== Large ribosomal subunit protein uL5 (rplE) in Akkermansia muciniphila ==

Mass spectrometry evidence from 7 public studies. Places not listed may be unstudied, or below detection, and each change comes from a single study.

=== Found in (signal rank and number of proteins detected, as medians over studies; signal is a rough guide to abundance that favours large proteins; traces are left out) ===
  cultured cells  no. 94 of 1300 (5 studies, 35 to 550)
  feces (Mus musculus with Bacteroides caecimuris with Akkermansia muciniphila)  no. 1500 of 3900 (1 study)

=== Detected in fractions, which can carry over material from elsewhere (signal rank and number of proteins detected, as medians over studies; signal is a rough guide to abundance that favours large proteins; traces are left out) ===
  cultured cells, extracellular vesicles  no. 7 of 1200 (1 study)
  cultured cells, EV-free supernatant  no. 34 of 1000 (1 study)

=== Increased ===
  added Akkermansia muciniphila vs Bacteroides caecimuris alone, in control mice [feces of gnotobiotic mice colonized with Bacteroides caecimuris]: quantified only in wild type, +Akkermansia (n=6)
  added Akkermansia muciniphila vs Bacteroides caecimuris alone, in Hsp60-deleted mice [feces of gnotobiotic mice colonized with Bacteroides caecimuris]: quantified only in Hsp60 deletion, +Akkermansia (n=6)